**Pyridine nucleotide-disulfide oxidoreductase domain-containing protein 2 (PYROXD2), Sus scrofa [F1S8W9]**

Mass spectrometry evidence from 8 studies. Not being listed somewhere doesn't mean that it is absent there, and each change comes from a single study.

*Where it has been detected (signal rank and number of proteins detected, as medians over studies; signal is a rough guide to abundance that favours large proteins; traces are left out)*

• kidney | #890 of 3300 (1 study)
• heart left ventricle | #1600 of 3500 (1 study)
• liver | #2400 of 5600 (1 study)
• heart | #1600 of 2400 (1 study)
• pancreas | #3200 of 6500 (2 studies, 3000 to 3400)
• lung | #3600 of 6100 (1 study)
• anterior pituitary cells | #3800 of 6400 (1 study)